H3c14 – Histone H3.2, Mus musculus [A0A1W2P768]

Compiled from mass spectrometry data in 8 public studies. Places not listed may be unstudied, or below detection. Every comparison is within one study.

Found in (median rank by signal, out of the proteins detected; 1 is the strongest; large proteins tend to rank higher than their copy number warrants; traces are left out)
- blood basophils; no. 5 of 3700 (1 study)
- posterior presomitic mesoderm; no. 15 of 7400 (1 study)
- anterior presomitic mesoderm; no. 16 of 7500 (1 study)
- somites; no. 19 of 7500 (1 study)
- Th2 cells; no. 21 of 7100 (1 study)
- lung endothelial cells; no. 16 of 900 (1 study)
- skeletal muscle endothelial cells; no. 28 of 810 (1 study)
- fibroblasts; no. 120 of 7900 (1 study)
- heart endothelial cells; no. 94 of 820 (1 study)
- reticulocytes; no. 870 of 1900 (1 study)
- ileum; no. 700 of 1100 (1 study)

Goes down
- Ba-EVs (periodontitis model) vs control EVs — extracellular vesicles from mouse macrophage cultures — 1.6-fold (n=3)